# PP_2492 Butanol dehydrogenase, NADH-dependent, putative, Pseudomonas putida

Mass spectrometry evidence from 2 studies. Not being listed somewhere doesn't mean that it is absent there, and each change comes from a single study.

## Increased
• 24 h vs 8 h in deepwell plates — Pseudomonas putida KT2440 engineered strain 2595 — 3.2× (n=3)
• 48 h vs 8 h in deepwell plates — Pseudomonas putida KT2440 engineered strain 2595 — 4.6× (n=3)
• 48 h vs 8 h in tubes — Pseudomonas putida KT2440 engineered strain 2595 — 4.2× (n=3)

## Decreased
• gacA deletion vs parent strain — engineered Pseudomonas putida KT2440 strain 2162 cells — 4.7× (n=4)